**Mus musculus Maob (Amine oxidase [flavin-containing] B) [Q8BW75] (entries 1 to 157 of 314)**

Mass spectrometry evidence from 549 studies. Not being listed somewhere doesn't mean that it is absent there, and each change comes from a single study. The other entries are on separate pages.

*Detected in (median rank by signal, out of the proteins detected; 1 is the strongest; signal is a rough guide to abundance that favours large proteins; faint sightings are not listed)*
• peritoneal mast cells: #59 of 4700 (1 study)
• pancreatic islets: #75 of 5500 (7 studies, 49 to 820)
• MIN6 cells: #78 of 5600 (2 studies, 40 to 120)
• type II pneumocytes: #87 of 1600 (1 study)
• alveolar type 2 cells: #160 of 3700 (1 study)
• intestinal smooth muscle: #87 of 960 (1 study)
• brain endothelial cells: #210 of 3700 (6 studies, 110 to 600)
• hepatocytes: #230 of 3900 (5 studies, 87 to 840)
• forebrain: #340 of 7600 (1 study)
• superior mesenteric artery: #200 of 2400 (1 study)
• liver: #270 of 4500 (96 studies, middle half 200 to 340)
• right atrium: #320 of 5500 (2 studies, 300 to 340)
• left atrium: #320 of 5300 (2 studies, 260 to 380)
• brown adipose tissue: #310 of 3800 (12 studies, middle half 220 to 390)
• right ventricle: #360 of 4800 (4 studies, 290 to 540)
• small intestine: #380 of 5200 (3 studies, 110 to 560)
• small intestine epithelium: #360 of 4200 (2 studies, 220 to 510)
• cecum: #370 of 4200 (1 study)
• adipose tissue: #480 of 6500 (1 study)
• cerebral microvessels: #290 of 2300 (1 study)
• thalamus: #430 of 5200 (2 studies, 370 to 490)
• reprogrammed hepatocytes: #380 of 3800 (1 study)
• gastric epithelial cells: #430 of 4400 (1 study)
• left ventricle: #450 of 4700 (6 studies, 370 to 640)
• thoracic aorta: #460 of 4400 (2 studies, 380 to 530)
• primary hepatocytes: #490 of 4900 (2 studies, 480 to 500)
• gonadal white adipose tissue: #230 of 1000 (1 study)
• jejunum: #480 of 4500 (4 studies, 200 to 980)
• heart: #450 of 3400 (35 studies, middle half 370 to 740)
• heart left ventricle: #390 of 2500 (8 studies, middle half 360 to 480)
• quadriceps muscle: #440 of 3100 (3 studies, 290 to 910)
• aortic root: #400 of 2400 (1 study)
• intestinal epithelial cells: #690 of 7300 (1 study)
• intestine: #630 of 6000 (4 studies, 180 to 740)
• hypothalamus: #570 of 5000 (8 studies, middle half 400 to 670)
• ventral tegmental area: #470 of 3200 (1 study)
• lung: #620 of 5000 (21 studies, middle half 450 to 1000)
• large intestine: #750 of 7300 (1 study)
• stomach: #770 of 7700 (3 studies, 740 to 1700)
• mast cells: #720 of 6600 (1 study)
• liver-recruited macrophages: #620 of 4600 (1 study)
• back skin dermis: #410 of 1900 (1 study)
• gonadal white adipocytes: #820 of 7600 (1 study)
• prefrontal cortex: #730 of 5600 (4 studies, 470 to 870)
• distal colon: #770 of 6000 (1 study)
• heart infarct border zone: #560 of 2900 (1 study)
• lung neutrophils: #650 of 3800 (1 study)
• subcutaneous white adipose tissue: #840 of 6100 (3 studies, 670 to 1100)
• gonadal adipose tissue: #900 of 6400 (1 study)
• intestinal villus: #370 of 1000 (1 study)
• cardiomyocytes: #460 of 1600 (4 studies, 340 to 590)
• colon epithelium (Mus musculus with Citrobacter rodentium): #930 of 6300 (1 study)
• epididymal white adipose tissue: #830 of 4800 (5 studies, 360 to 1300)
• colon epithelial cells: #920 of 5800 (4 studies, 300 to 1800)
• striatum: #900 of 5400 (8 studies, middle half 670 to 1200)
• visceral adipose tissue: #1100 of 8700 (1 study)
• ear dermis: #540 of 2000 (1 study)
• skeletal muscle fibers: #540 of 1800 (1 study)
• aorta: #680 of 2800 (6 studies, 530 to 840)
• lung tumor: #970 of 5500 (1 study)
• ileum: #520 of 1600 (3 studies, 270 to 980)
• brain: #930 of 5100 (43 studies, middle half 730 to 1200)
• pulmonary artery smooth muscle cells: #620 of 2200 (1 study)
• medial forebrain bundle: #510 of 1500 (1 study)
• ventral mesencephalon: #510 of 1500 (1 study)
• cortical astrocytes: #1100 of 6500 (1 study)
• corpus callosum: #960 of 5100 (2 studies, 940 to 980)
• cerebral cortex: #960 of 5000 (13 studies, middle half 770 to 1300)
• frontal cortex: #1000 of 5400 (2 studies, 630 to 1400)
• hippocampus: #900 of 4300 (42 studies, middle half 770 to 1100)
• aortic arch: #630 of 1900 (2 studies, 500 to 760)
• lymph node fibroblastic reticular cells: #750 of 2800 (1 study)
• proximal colon: #1100 of 5900 (1 study)
• caudate putamen: #570 of 1500 (1 study)
• diaphragm: #1200 of 6100 (1 study)
• spinal cord: #860 of 3300 (3 studies, 770 to 970)
• triceps brachii muscle: #670 of 2000 (1 study)
• gastrocnemius muscle: #850 of 3100 (6 studies, 740 to 1400)
• ileum (Mus musculus with Schistosoma mansoni): #510 of 1100 (1 study)
• soleus muscle: #1000 of 4500 (6 studies, 840 to 1500)
• medial prefrontal cortex: #780 of 2400 (1 study)
• intestinal organoids: #1100 of 4600 (3 studies, 960 to 2000)
• spermatogonia: #1400 of 7300 (1 study)
• tibialis anterior muscle: #740 of 2000 (3 studies, 710 to 760)
• muscle-tendon junction: #990 of 3400 (1 study)
• skeletal muscle: #980 of 3200 (14 studies, middle half 690 to 1100)
• circle of Willis: #1100 of 4000 (1 study)
• colon enterocytes: #690 of 1500 (1 study)
• colon: #1000 of 3400 (11 studies, middle half 820 to 2100)
• cerebellum: #1100 of 3600 (11 studies, middle half 850 to 1500)
• extensor digitorum longus muscle: #1100 of 3400 (2 studies)
• kidney tubules: #1500 of 6100 (2 studies, 1400 to 1500)
• pancreas: #1300 of 4800 (4 studies, 440 to 1700)
• tendon: #1200 of 3600 (1 study)
• nucleus accumbens: #810 of 1700 (4 studies, 560 to 2300)
• mammary xenograft tumor (Homo sapiens with Mus musculus): #1800 of 8100 (1 study)
• rectus femoris muscle: #1000 of 2700 (1 study)
• tenocytes: #1600 of 6200 (1 study)
• microglia: #1600 of 6100 (8 studies, middle half 1200 to 2700)
• muscle: #1200 of 3500 (2 studies, 380 to 2100)
• forebrain excitatory neurons: #1400 of 4700 (1 study)
• muscle stem cells: #1600 of 5900 (2 studies, 660 to 2600)
• paw skin: #1800 of 6900 (2 studies, 1400 to 2100)
• dentate gyrus: #1300 of 3800 (2 studies, 800 to 1900)
• cortex: #1100 of 2500 (5 studies, 320 to 1200)
• subcutaneous adipose tissue: #1700 of 6200 (2 studies, 930 to 2600)
• sciatic nerve: #1900 of 7000 (3 studies, 1800 to 2500)
• trachea: #800 of 1300 (1 study)
• olfactory bulb: #1400 of 3600 (3 studies, 660 to 1400)
• AML12 cells: #1400 of 4100 (3 studies, 1100 to 1700)
• cortical GFP-negative cells: #1400 of 3900 (2 studies, 1100 to 1700)
• retinal progenitor cells: #1600 of 4700 (1 study)
• back skin: #1400 of 3600 (1 study)
• colon absorptive progenitor cells: #980 of 1600 (1 study)
• neural retina: #1800 of 5300 (1 study)
• skin: #1300 of 2600 (3 studies, 710 to 2900)
• intestinal crypts: #1500 of 3800 (2 studies, 430 to 2600)
• IMG microglial cells: #2300 of 8300 (1 study)
• liver sinusoidal endothelial cells: #2100 of 6500 (1 study)
• forepaw: #1600 of 3500 (1 study)
• peritoneal exudate cells: #1900 of 4700 (1 study)
• kidney: #2100 of 5700 (19 studies, middle half 1500 to 3200)
• motor cortex: #1300 of 2100 (1 study)
• prostate: #1600 of 3100 (2 studies, 1300 to 1900)
• colon (Mus musculus with Citrobacter rodentium): #2000 of 4700 (1 study)
• astrocytes: #2400 of 6800 (2 studies, 280 to 4500)
• spinal cord stem cell cultures: #2100 of 4900 (1 study)
• cardiac outflow tract: #2400 of 6200 (1 study)
• skin fibroblasts: #2200 of 5400 (1 study)
• lung fibroblasts: #2700 of 7100 (1 study)
• immortalized bone marrow-derived macrophages: #2600 of 6300 (1 study)
• midbrain: #2400 of 5100 (1 study)
• fetal liver HSPCs: #2100 of 3800 (1 study)
• BV-2 cells: #3200 of 8100 (1 study)
• glomeruli: #3500 of 9700 (1 study)
• embryonic fibroblasts: #2300 of 4200 (11 studies, middle half 1700 to 2600)
• calvarial osteoblasts: #2500 of 4800 (1 study)
• testis: #2900 of 6600 (6 studies, 860 to 5400)
• embryo head: #3100 of 7400 (1 study)
• mini-oocytes: #2900 of 6000 (1 study)
• pluripotent stem cells: #3200 of 7000 (1 study)
• kidney glomerulus: #3700 of 8800 (1 study)
• pericytes: #2800 of 5000 (1 study)
• dentate gyrus granule cell layer: #2400 of 3700 (1 study)
• hippocampal CA pyramidal cell layer: #2400 of 3800 (1 study)
• calvaria: #2700 of 4600 (1 study)
• cultured microglia: #3400 of 7000 (1 study)
• dorsal root ganglion: #3600 of 7900 (3 studies, 1800 to 4500)
• N9 microglia: #3300 of 6300 (1 study)
• inhibitory forebrain neurons: #2600 of 3800 (1 study)
• pancreatic epithelial cells: #3100 of 5400 (1 study)
• ovary: #3600 of 6900 (2 studies, 2500 to 4800)
• neural stem cells: #3500 of 6500 (2 studies, 2700 to 4400)
• hippocampal neurons: #3900 of 7300 (2 studies, 2800 to 4900)
• bone marrow: #3900 of 7600 (2 studies, 3200 to 4700)
• embryonic stem cells: #3400 of 5700 (2 studies, 2400 to 4400)
• CD8+ T cells: #4100 of 7700 (1 study)